## Proteins in formalin-fixed kidney biopsies from children with focal segmental glomerulosclerosis [1-302 of 3930]

Focal segmental glomerulosclerosis (FSGS) scars parts of some glomeruli and is the leading cause of steroid-resistant nephrotic syndrome in children. Archived formalin-fixed, paraffin-embedded kidney biopsies from affected children, some whose disease responded to steroids and some whose did not, were deparaffinized, digested with trypsin and analysed by label-free LC-MS/MS. This page combines both response groups to describe the general protein makeup of the biopsy tissue.

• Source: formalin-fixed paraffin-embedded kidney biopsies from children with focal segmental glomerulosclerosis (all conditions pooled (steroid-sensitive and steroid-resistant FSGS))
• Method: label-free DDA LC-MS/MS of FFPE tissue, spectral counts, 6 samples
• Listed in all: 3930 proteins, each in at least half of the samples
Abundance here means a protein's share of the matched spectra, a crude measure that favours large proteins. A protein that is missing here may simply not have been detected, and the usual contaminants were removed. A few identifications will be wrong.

1. Basement membrane-specific heparan sulfate proteoglycan core protein (HSPG2) [P98160]; 7300 ppm
2. Collagen alpha-3(VI) chain (COL6A3) [P12111]; 6600 ppm
3. Spectrin alpha chain, non-erythrocytic 1 (SPTAN1) [Q13813]; 5000 ppm
4. Myosin-9 (MYH9) [P35579]; 5000 ppm
5. Actin, cytoplasmic 1 (ACTB) [P60709]; 4900 ppm
6. Low-density lipoprotein receptor-related protein 2 (LRP2) [P98164]; 4800 ppm
7. Filamin-A (FLNA) [P21333]; 4600 ppm
8. Spectrin beta chain, non-erythrocytic 1 (SPTBN1) [Q01082]; 4500 ppm
9. Clathrin heavy chain 1 (CLTC) [Q00610]; 4200 ppm
10. Plectin (PLEC) [Q15149]; 4100 ppm
11. Talin-1 (TLN1) [Q9Y490]; 4000 ppm
12. Phosphoenolpyruvate carboxykinase [GTP], mitochondrial (PCK2) [Q16822]; 4000 ppm
13. Cytoplasmic dynein 1 heavy chain 1 (DYNC1H1) [Q14204]; 4000 ppm
14. ATP synthase F(1) complex subunit beta, mitochondrial (ATP5F1B) [P06576]; 3800 ppm
15. Alpha-actinin-4 (ACTN4) [O43707]; 3800 ppm
16. ATP synthase F(1) complex subunit alpha, mitochondrial (ATP5F1A) [P25705]; 3300 ppm
17. Cubilin (CUBN) [O60494]; 3300 ppm
18. Neuroblast differentiation-associated protein AHNAK (AHNAK) [Q09666]; 3200 ppm
19. Acyl-coenzyme A synthetase ACSM2A, mitochondrial (ACSM2A) [Q08AH3]; 3100 ppm
20. Tubulin alpha-1B chain (TUBA1B) [P68363]; 3100 ppm
21. Tubulin beta chain (TUBB) [P07437]; 3000 ppm
22. Alpha-enolase (ENO1) [P06733]; 3000 ppm
23. Vimentin (VIM) [P08670]; 2700 ppm
24. Aconitate hydratase, mitochondrial (ACO2) [Q99798]; 2700 ppm
25. 60 kDa heat shock protein, mitochondrial (HSPD1) [P10809]; 2600 ppm
26. Methylmalonate-semialdehyde/malonate-semialdehyde dehydrogenase [acylating], mitochondrial (ALDH6A1) [Q02252]; 2600 ppm
27. Hemoglobin subunit beta (HBB) [P68871]; 2600 ppm
28. Laminin subunit alpha-5 (LAMA5) [O15230]; 2600 ppm
29. Cytosolic non-specific dipeptidase (CNDP2) [Q96KP4]; 2600 ppm
30. Glyceraldehyde-3-phosphate dehydrogenase (GAPDH) [P04406]; 2600 ppm
31. Albumin (ALB) [P02768]; 2600 ppm
32. Sodium/potassium-transporting ATPase subunit alpha-1 (ATP1A1) [P05023]; 2500 ppm
33. Pyruvate carboxylase, mitochondrial (PC) [P11498]; 2500 ppm
34. Filamin-B (FLNB) [O75369]; 2500 ppm
35. Aminopeptidase N (ANPEP) [P15144]; 2400 ppm
36. Pyruvate kinase PKM (PKM) [P14618]; 2400 ppm
37. Glycine amidinotransferase, mitochondrial (GATM) [P50440]; 2400 ppm
38. 3-ketoacyl-CoA thiolase, mitochondrial (ACAA2) [P42765]; 2300 ppm
39. Hemoglobin subunit alpha (HBA1) [P69905]; 2300 ppm
40. Complement C3 (C3) [P01024]; 2300 ppm
41. Trifunctional enzyme subunit alpha, mitochondrial (HADHA) [P40939]; 2200 ppm
42. Histone H4 (H4C1) [P62805]; 2100 ppm
43. Myosin-10 (MYH10) [P35580]; 2100 ppm
44. Transitional endoplasmic reticulum ATPase (VCP) [P55072]; 2000 ppm
45. DNA-dependent protein kinase catalytic subunit (PRKDC) [P78527]; 2000 ppm
46. Delta-1-pyrroline-5-carboxylate dehydrogenase, mitochondrial (ALDH4A1) [P30038]; 2000 ppm
47. Vinculin (VCL) [P18206]; 2000 ppm
48. Keratin, type II cytoskeletal 8 (KRT8) [P05787]; 2000 ppm
49. Glutamate dehydrogenase 1, mitochondrial (GLUD1) [P00367]; 2000 ppm
50. 4-aminobutyrate aminotransferase, mitochondrial (ABAT) [P80404]; 2000 ppm
51. Major vault protein (MVP) [Q14764]; 1900 ppm
52. Heat shock cognate 71 kDa protein (HSPA8) [P11142]; 1900 ppm
53. Peroxisomal bifunctional enzyme (EHHADH) [Q08426]; 1900 ppm
54. Fibrillin-1 (FBN1) [P35555]; 1800 ppm
55. Collagen alpha-1(VI) chain (COL6A1) [P12109]; 1800 ppm
56. 2-oxoglutarate dehydrogenase complex component E1 (OGDH) [Q02218]; 1800 ppm
57. Argininosuccinate synthase (ASS1) [P00966]; 1800 ppm
58. Heat shock protein HSP 90-beta (HSP90AB1) [P08238]; 1800 ppm
59. Fibronectin (FN1) [P02751]; 1800 ppm
60. Tenascin (TNC) [P24821]; 1800 ppm
61. Aminoacylase-1 (ACY1) [Q03154]; 1800 ppm
62. Fructose-bisphosphate aldolase B (ALDOB) [P05062]; 1800 ppm
63. Ezrin (EZR) [P15311]; 1800 ppm
64. Cytoplasmic aconitate hydratase (ACO1) [P21399]; 1800 ppm
65. Keratin, type I cytoskeletal 18 (KRT18) [P05783]; 1800 ppm
66. Aldehyde dehydrogenase, mitochondrial (ALDH2) [P05091]; 1800 ppm
67. Neprilysin (MME) [P08473]; 1800 ppm
68. Betaine--homocysteine S-methyltransferase 1 (BHMT) [Q93088]; 1800 ppm
69. Leucine-rich PPR motif-containing protein, mitochondrial (LRPPRC) [P42704]; 1800 ppm
70. Isocitrate dehydrogenase [NADP], mitochondrial (IDH2) [P48735]; 1800 ppm
71. Annexin A6 (ANXA6) [P08133]; 1800 ppm
72. Endoplasmic reticulum chaperone BiP (HSPA5) [P11021]; 1700 ppm
73. Phosphoglycerate kinase 1 (PGK1) [P00558]; 1700 ppm
74. Ras GTPase-activating-like protein IQGAP1 (IQGAP1) [P46940]; 1700 ppm
75. Aldehyde dehydrogenase 1A1 (ALDH1A1) [P00352]; 1700 ppm
76. Elongation factor 1-alpha 1 (EEF1A1) [P68104]; 1700 ppm
77. Cytosolic 10-formyltetrahydrofolate dehydrogenase (ALDH1L1) [O75891]; 1700 ppm
78. Ubiquitin-like modifier-activating enzyme 1 (UBA1) [P22314]; 1700 ppm
79. Agrin (AGRN) [O00468]; 1700 ppm
80. Stress-70 protein, mitochondrial (HSPA9) [P38646]; 1700 ppm
81. Laminin subunit beta-2 (LAMB2) [P55268]; 1600 ppm
82. Triokinase/FMN cyclase (TKFC) [Q3LXA3]; 1600 ppm
83. Annexin A2 (ANXA2) [P07355]; 1600 ppm
84. Histone H2B type 1-D (H2BC5) [P58876]; 1500 ppm
85. Alpha-crystallin B chain (CRYAB) [P02511]; 1500 ppm
86. Neutral alpha-glucosidase AB (GANAB) [Q14697]; 1500 ppm
87. Alpha-aminoadipic semialdehyde dehydrogenase (ALDH7A1) [P49419]; 1500 ppm
88. L-lactate dehydrogenase B chain (LDHB) [P07195]; 1500 ppm
89. NADH-ubiquinone oxidoreductase 75 kDa subunit, mitochondrial (NDUFS1) [P28331]; 1500 ppm
90. V-type proton ATPase subunit B, brain isoform (ATP6V1B2) [P21281]; 1500 ppm
91. Elongation factor Tu, mitochondrial (TUFM) [P49411]; 1400 ppm
92. Maltase-glucoamylase (MGAM) [O43451]; 1400 ppm
93. Peroxiredoxin-6 (PRDX6) [P30041]; 1400 ppm
94. Apoptosis-inducing factor 1, mitochondrial (AIFM1) [O95831]; 1400 ppm
95. Acetyl-CoA acetyltransferase, mitochondrial (ACAT1) [P24752]; 1400 ppm
96. Aldo-keto reductase family 1 member A1 (AKR1A1) [P14550]; 1400 ppm
97. Myosin-11 (MYH11) [P35749]; 1400 ppm
98. Methanethiol oxidase (SELENBP1) [Q13228]; 1400 ppm
99. Heat shock 70 kDa protein 1A (HSPA1A) [P0DMV8]; 1400 ppm
100. Alpha-2-macroglobulin (A2M) [P01023]; 1400 ppm
101. Collagen alpha-2(VI) chain (COL6A2) [P12110]; 1400 ppm
102. Actin, aortic smooth muscle (ACTA2) [P62736]; 1300 ppm
103. V-type proton ATPase catalytic subunit A (ATP6V1A) [P38606]; 1300 ppm
104. Alpha-1-antitrypsin (SERPINA1) [P01009]; 1300 ppm
105. Dihydropyrimidinase-related protein 2 (DPYSL2) [Q16555]; 1300 ppm
106. Succinate dehydrogenase [ubiquinone] flavoprotein subunit, mitochondrial (SDHA) [P31040]; 1300 ppm
107. Elongation factor 2 (EEF2) [P13639]; 1300 ppm
108. Glycerol-3-phosphate dehydrogenase [NAD(+)], cytoplasmic (GPD1) [P21695]; 1300 ppm
109. Endoplasmin (HSP90B1) [P14625]; 1300 ppm
110. Collagen alpha-1(XVIII) chain (COL18A1) [P39060]; 1300 ppm
111. Non-selective voltage-gated ion channel VDAC1 (VDAC1) [P21796]; 1300 ppm
112. Cadherin-16 (CDH16) [O75309]; 1300 ppm
113. Methylcrotonoyl-CoA carboxylase beta chain, mitochondrial (MCCC2) [Q9HCC0]; 1300 ppm
114. X-ray repair cross-complementing protein 6 (XRCC6) [P12956]; 1300 ppm
115. Transforming growth factor-beta-induced protein ig-h3 (TGFBI) [Q15582]; 1300 ppm
116. C-1-tetrahydrofolate synthase, cytoplasmic (MTHFD1) [P11586]; 1300 ppm
117. Laminin subunit gamma-1 (LAMC1) [P11047]; 1300 ppm
118. Dimethylglycine dehydrogenase, mitochondrial (DMGDH) [Q9UI17]; 1300 ppm
119. Long-chain-fatty-acid--CoA ligase 1 (ACSL1) [P33121]; 1300 ppm
120. Propionyl-CoA carboxylase beta chain, mitochondrial (PCCB) [P05166]; 1300 ppm
121. Adenylate kinase 4, mitochondrial (AK4) [P27144]; 1300 ppm
122. Serine hydroxymethyltransferase, cytosolic (SHMT1) [P34896]; 1200 ppm
123. Bifunctional epoxide hydrolase 2 (EPHX2) [P34913]; 1200 ppm
124. Propionyl-CoA carboxylase alpha chain, mitochondrial (PCCA) [P05165]; 1200 ppm
125. Prelamin-A/C (LMNA) [P02545]; 1200 ppm
126. Purine nucleoside phosphorylase (PNP) [P00491]; 1200 ppm
127. NAD(P) transhydrogenase, mitochondrial (NNT) [Q13423]; 1200 ppm
128. Very long-chain specific acyl-CoA dehydrogenase, mitochondrial (ACADVL) [P49748]; 1200 ppm
129. Unconventional myosin-VI (MYO6) [Q9UM54]; 1200 ppm
130. Nidogen-1 (NID1) [P14543]; 1200 ppm
131. Malate dehydrogenase, mitochondrial (MDH2) [P40926]; 1200 ppm
132. Stalled ribosome sensor GCN1 (GCN1) [Q92616]; 1200 ppm
133. Catalase (CAT) [P04040]; 1200 ppm
134. Catenin alpha-1 (CTNNA1) [P35221]; 1200 ppm
135. Thiosulfate sulfurtransferase (TST) [Q16762]; 1200 ppm
136. Alpha-actinin-1 (ACTN1) [P12814]; 1200 ppm
137. Collagen alpha-2(IV) chain (COL4A2) [P08572]; 1200 ppm
138. Acyl-coenzyme A thioesterase 2, mitochondrial (ACOT2) [P49753]; 1200 ppm
139. ATP-dependent RNA helicase A (DHX9) [Q08211]; 1100 ppm
140. Lambda-crystallin homolog (CRYL1) [Q9Y2S2]; 1100 ppm
141. Adenylate kinase 2, mitochondrial (AK2) [P54819]; 1100 ppm
142. Fructose-1,6-bisphosphatase 1 (FBP1) [P09467]; 1100 ppm
143. Heterogeneous nuclear ribonucleoprotein K (HNRNPK) [P61978]; 1100 ppm
144. Peroxiredoxin-1 (PRDX1) [Q06830]; 1100 ppm
145. ATP-dependent 6-phosphofructokinase, liver type (PFKL) [P17858]; 1100 ppm
146. Amine oxidase [flavin-containing] B (MAOB) [P27338]; 1100 ppm
147. Heat shock protein beta-1 (HSPB1) [P04792]; 1100 ppm
148. Enoyl-CoA hydratase, mitochondrial (ECHS1) [P30084]; 1100 ppm
149. 10 kDa heat shock protein, mitochondrial (HSPE1) [P61604]; 1100 ppm
150. Cytochrome b-c1 complex subunit 1, mitochondrial (UQCRC1) [P31930]; 1100 ppm
151. Collagen alpha-1(XII) chain (COL12A1) [Q99715]; 1100 ppm
152. Cathepsin D (CTSD) [P07339]; 1100 ppm
153. Na(+)/H(+) exchange regulatory cofactor NHE-RF3 (PDZK1) [Q5T2W1]; 1100 ppm
154. Formimidoyltransferase-cyclodeaminase (FTCD) [O95954]; 1100 ppm
155. Glutathione S-transferase P (GSTP1) [P09211]; 1100 ppm
156. 3-ketoacyl-CoA thiolase, peroxisomal (ACAA1) [P09110]; 1100 ppm
157. Transketolase (TKT) [P29401]; 1100 ppm
158. Phenazine biosynthesis-like domain-containing protein (PBLD) [P30039]; 1100 ppm
159. Dipeptidase 1 (DPEP1) [P16444]; 1100 ppm
160. Phosphatidylethanolamine-binding protein 1 (PEBP1) [P30086]; 1100 ppm
161. Annexin A5 (ANXA5) [P08758]; 1100 ppm
162. Succinate--CoA ligase [GDP-forming] subunit beta, mitochondrial (SUCLG2) [Q96I99]; 1100 ppm
163. Collagen alpha-1(XIV) chain (COL14A1) [Q05707]; 1100 ppm
164. T-complex protein 1 subunit beta (CCT2) [P78371]; 1100 ppm
165. Cytochrome b-c1 complex subunit 2, mitochondrial (UQCRC2) [P22695]; 1100 ppm
166. Tensin-1 (TNS1) [Q9HBL0]; 1000 ppm
167. Probable ATP-dependent RNA helicase DDX17 (DDX17) [Q92841]; 1000 ppm
168. Guanidino acid hydrolase, mitochondrial (AGMAT) [Q9BSE5]; 1000 ppm
169. Trifunctional enzyme subunit beta, mitochondrial (HADHB) [P55084]; 1000 ppm
170. AP-2 complex subunit beta (AP2B1) [P63010]; 1000 ppm
171. Glycine N-acyltransferase (GLYAT) [Q6IB77]; 1000 ppm
172. Protein disulfide-isomerase (P4HB) [P07237]; 1000 ppm
173. Glucose-6-phosphate isomerase (GPI) [P06744]; 1000 ppm
174. Ankyrin-3 (ANK3) [Q12955]; 1000 ppm
175. Heterogeneous nuclear ribonucleoproteins A2/B1 (HNRNPA2B1) [P22626]; 1000 ppm
176. Unconventional myosin-Ic (MYO1C) [O00159]; 1000 ppm
177. Peptidyl-prolyl cis-trans isomerase A (PPIA) [P62937]; 1000 ppm
178. Protein disulfide-isomerase A3 (PDIA3) [P30101]; 1000 ppm
179. Annexin A4 (ANXA4) [P09525]; 1000 ppm
180. 3-hydroxyacyl-CoA dehydrogenase type-2 (HSD17B10) [Q99714]; 1000 ppm
181. Cytosol aminopeptidase (LAP3) [P28838]; 1000 ppm
182. Programmed cell death 6-interacting protein (PDCD6IP) [Q8WUM4]; 990 ppm
183. Ras GTPase-activating-like protein IQGAP2 (IQGAP2) [Q13576]; 980 ppm
184. Complement C4-B (C4B) [P0C0L5]; 980 ppm
185. Rab GDP dissociation inhibitor beta (GDI2) [P50395]; 980 ppm
186. Medium-chain specific acyl-CoA dehydrogenase, mitochondrial (ACADM) [P11310]; 980 ppm
187. Fructose-bisphosphate aldolase A (ALDOA) [P04075]; 980 ppm
188. Tubulointerstitial nephritis antigen-like (TINAGL1) [Q9GZM7]; 970 ppm
189. Glyoxylate reductase/hydroxypyruvate reductase (GRHPR) [Q9UBQ7]; 960 ppm
190. Immunoglobulin gamma-1 heavy chain (P0DOX5); 960 ppm
191. Triosephosphate isomerase (TPI1) [P60174]; 960 ppm
192. AP-2 complex subunit alpha-2 (AP2A2) [O94973]; 960 ppm
193. Glutathione peroxidase 3 (GPX3) [P22352]; 960 ppm
194. Carbonyl reductase [NADPH] 1 (CBR1) [P16152]; 960 ppm
195. T-complex protein 1 subunit alpha (TCP1) [P17987]; 950 ppm
196. ADP/ATP translocase 2 (SLC25A5) [P05141]; 950 ppm
197. Transthyretin (TTR) [P02766]; 940 ppm
198. Keratin, type I cytoskeletal 19 (KRT19) [P08727]; 940 ppm
199. Isoleucine--tRNA ligase, mitochondrial (IARS2) [Q9NSE4]; 940 ppm
200. N(G),N(G)-dimethylarginine dimethylaminohydrolase 1 (DDAH1) [O94760]; 940 ppm
201. Medium-chain acyl-CoA ligase ACSF2, mitochondrial (ACSF2) [Q96CM8]; 940 ppm
202. Ketohexokinase (KHK) [P50053]; 930 ppm
203. Nidogen-2 (NID2) [Q14112]; 930 ppm
204. Hydroxyacyl-coenzyme A dehydrogenase, mitochondrial (HADH) [Q16836]; 930 ppm
205. Myosin regulatory light chain 12A (MYL12A) [P19105]; 920 ppm
206. Cullin-associated NEDD8-dissociated protein 1 (CAND1) [Q86VP6]; 910 ppm
207. Catenin delta-1 (CTNND1) [O60716]; 910 ppm
208. Heat shock protein HSP 90-alpha (HSP90AA1) [P07900]; 910 ppm
209. Flavin-containing monooxygenase 1 (FMO1) [Q01740]; 910 ppm
210. Aldo-keto reductase family 7 member A3 (AKR7A3) [O95154]; 910 ppm
211. Electron transfer flavoprotein subunit beta (ETFB) [P38117]; 910 ppm
212. Coatomer subunit alpha (COPA) [P53621]; 910 ppm
213. Glutaminase kidney isoform, mitochondrial (GLS) [O94925]; 910 ppm
214. ATP-dependent RNA helicase DDX1 (DDX1) [Q92499]; 900 ppm
215. Hypoxia up-regulated protein 1 (HYOU1) [Q9Y4L1]; 900 ppm
216. Laminin subunit beta-1 (LAMB1) [P07942]; 900 ppm
217. ATP-citrate synthase (ACLY) [P53396]; 890 ppm
218. Electrogenic aspartate/glutamate antiporter SLC25A13, mitochondrial (SLC25A13) [Q9UJS0]; 890 ppm
219. Thioredoxin-dependent peroxide reductase, mitochondrial (PRDX3) [P30048]; 890 ppm
220. Dihydropyrimidinase (DPYS) [Q14117]; 890 ppm
221. Staphylococcal nuclease domain-containing protein 1 (SND1) [Q7KZF4]; 890 ppm
222. Asparagine--tRNA ligase, cytoplasmic (NARS1) [O43776]; 880 ppm
223. Glutathione S-transferase kappa 1 (GSTK1) [Q9Y2Q3]; 880 ppm
224. Diamine oxidase [copper-containing] (AOC1) [P19801]; 880 ppm
225. Valine--tRNA ligase (VARS1) [P26640]; 880 ppm
226. NADH dehydrogenase [ubiquinone] 1 alpha subcomplex subunit 9, mitochondrial (NDUFA9) [Q16795]; 870 ppm
227. 14-3-3 protein beta/alpha (YWHAB) [P31946]; 870 ppm
228. Plastin-3 (PLS3) [P13797]; 870 ppm
229. Villin-1 (VIL1) [P09327]; 870 ppm
230. D-3-phosphoglycerate dehydrogenase (PHGDH) [O43175]; 860 ppm
231. Electrogenic sodium bicarbonate cotransporter 1 (SLC4A4) [Q9Y6R1]; 860 ppm
232. Calpain-1 catalytic subunit (CAPN1) [P07384]; 860 ppm
233. Chloride intracellular channel protein 4 (CLIC4) [Q9Y696]; 860 ppm
234. Dynamin-2 (DNM2) [P50570]; 860 ppm
235. NADH-cytochrome b5 reductase 3 (CYB5R3) [P00387]; 860 ppm
236. NADH dehydrogenase [ubiquinone] iron-sulfur protein 2, mitochondrial (NDUFS2) [O75306]; 850 ppm
237. Nesprin-2 (SYNE2) [Q8WXH0]; 850 ppm
238. Ribosome-binding protein 1 (RRBP1) [Q9P2E9]; 840 ppm
239. Pyruvate kinase PKLR (PKLR) [P30613]; 840 ppm
240. T-complex protein 1 subunit eta (CCT7) [Q99832]; 840 ppm
241. Glutathione S-transferase A1 (GSTA1) [P08263]; 830 ppm
242. UDP-glucuronosyltransferase 2B7 (UGT2B7) [P16662]; 830 ppm
243. 2-oxoglutarate dehydrogenase-like, mitochondrial (OGDHL) [Q9ULD0]; 830 ppm
244. Glycogen phosphorylase, brain form (PYGB) [P11216]; 830 ppm
245. Phosphoenolpyruvate carboxykinase, cytosolic [GTP] (PCK1) [P35558]; 820 ppm
246. Peroxisomal multifunctional enzyme type 2 (HSD17B4) [P51659]; 820 ppm
247. Adenosylhomocysteinase (AHCY) [P23526]; 820 ppm
248. Fibrinogen beta chain (FGB) [P02675]; 810 ppm
249. Calmodulin-1 (CALM1) [P0DP23]; 810 ppm
250. Sarcosine dehydrogenase, mitochondrial (SARDH) [Q9UL12]; 810 ppm
251. Puromycin-sensitive aminopeptidase (NPEPPS) [P55786]; 810 ppm
252. Pre-mRNA-processing-splicing factor 8 (PRPF8) [Q6P2Q9]; 810 ppm
253. Actin-related protein 3 (ACTR3) [P61158]; 810 ppm
254. Interleukin enhancer-binding factor 2 (ILF2) [Q12905]; 800 ppm
255. U5 small nuclear ribonucleoprotein 200 kDa helicase (SNRNP200) [O75643]; 800 ppm
256. 2,4-dienoyl-CoA reductase [(3E)-enoyl-CoA-producing], mitochondrial (DECR1) [Q16698]; 800 ppm
257. Dolichyl-diphosphooligosaccharide--protein glycosyltransferase subunit 1 (RPN1) [P04843]; 800 ppm
258. Heterogeneous nuclear ribonucleoprotein R (HNRNPR) [O43390]; 800 ppm
259. Fumarate hydratase, mitochondrial (FH) [P07954]; 800 ppm
260. von Willebrand factor A domain-containing protein 8 (VWA8) [A3KMH1]; 790 ppm
261. Core histone macro-H2A.1 (MACROH2A1) [O75367]; 790 ppm
262. EMILIN-1 (EMILIN1) [Q9Y6C2]; 790 ppm
263. Calreticulin (CALR) [P27797]; 790 ppm
264. T-complex protein 1 subunit gamma (CCT3) [P49368]; 780 ppm
265. Sorbitol dehydrogenase (SORD) [Q00796]; 780 ppm
266. 4-trimethylaminobutyraldehyde dehydrogenase (ALDH9A1) [P49189]; 780 ppm
267. Aspartate aminotransferase, cytoplasmic (GOT1) [P17174]; 780 ppm
268. Eukaryotic translation initiation factor 3 subunit A (EIF3A) [Q14152]; 770 ppm
269. Electron transfer flavoprotein subunit alpha, mitochondrial (ETFA) [P13804]; 770 ppm
270. 14-3-3 protein epsilon (YWHAE) [P62258]; 770 ppm
271. Heterogeneous nuclear ribonucleoprotein M (HNRNPM) [P52272]; 770 ppm
272. Homogentisate 1,2-dioxygenase (HGD) [Q93099]; 760 ppm
273. Dipeptidyl peptidase 4 (DPP4) [P27487]; 760 ppm
274. Choline dehydrogenase, mitochondrial (CHDH) [Q8NE62]; 760 ppm
275. Prohibitin 1 (PHB1) [P35232]; 760 ppm
276. Dihydrolipoyl dehydrogenase, mitochondrial (DLD) [P09622]; 760 ppm
277. Coatomer subunit beta (COPB1) [P53618]; 760 ppm
278. Ferritin light chain (FTL) [P02792]; 760 ppm
279. Heterogeneous nuclear ribonucleoprotein A1 (HNRNPA1) [P09651]; 750 ppm
280. Quinone oxidoreductase (CRYZ) [Q08257]; 750 ppm
281. Ester hydrolase C11orf54 (C11orf54) [Q9H0W9]; 750 ppm
282. Peroxiredoxin-5, mitochondrial (PRDX5) [P30044]; 750 ppm
283. Tenascin-X (TNXB) [P22105]; 750 ppm
284. Glutamine--tRNA ligase (QARS1) [P47897]; 740 ppm
285. Keratin, type II cytoskeletal 7 (KRT7) [P08729]; 740 ppm
286. Lon protease homolog, mitochondrial (LONP1) [P36776]; 740 ppm
287. Protein disulfide-isomerase A6 (PDIA6) [Q15084]; 740 ppm
288. Coatomer subunit gamma-1 (COPG1) [Q9Y678]; 740 ppm
289. Protein amnionless (AMN) [Q9BXJ7]; 740 ppm
290. Phenylalanine-4-hydroxylase (PAH) [P00439]; 740 ppm
291. Acyl-coenzyme A synthetase ACSM3, mitochondrial (ACSM3) [Q53FZ2]; 730 ppm
292. Polypyrimidine tract-binding protein 1 (PTBP1) [P26599]; 730 ppm
293. Eukaryotic initiation factor 4A-I (EIF4A1) [P60842]; 730 ppm
294. Cocaine esterase (CES2) [O00748]; 730 ppm
295. Antithrombin-III (SERPINC1) [P01008]; 720 ppm
296. Amine oxidase [flavin-containing] A (MAOA) [P21397]; 720 ppm
297. Glutathione hydrolase 5 proenzyme (GGT5) [P36269]; 720 ppm
298. Histone H2A type 1-B/E (H2AC4) [P04908]; 720 ppm
299. Aldo-keto reductase family 1 member C3 (AKR1C3) [P42330]; 720 ppm
300. Protein disulfide-isomerase A4 (PDIA4) [P13667]; 710 ppm
301. Hexokinase-1 (HK1) [P19367]; 710 ppm
302. 3-hydroxyisobutyryl-CoA hydrolase, mitochondrial (HIBCH) [Q6NVY1]; 710 ppm

Proximal tubule proteins stand out, including the endocytic receptors megalin (LRP2) and cubilin (CUBN) and the mitochondrial enzymes PCK2, ACSM2A and GATM. These sit alongside basement membrane components (perlecan HSPG2, laminin alpha-5) and the podocyte actin crosslinker alpha-actinin-4. Hemoglobin, albumin and complement C3 reflect blood and plasma held in the biopsy, and because spectral counts favour long proteins, very large ones such as perlecan, plectin and dynein heavy chain rank high.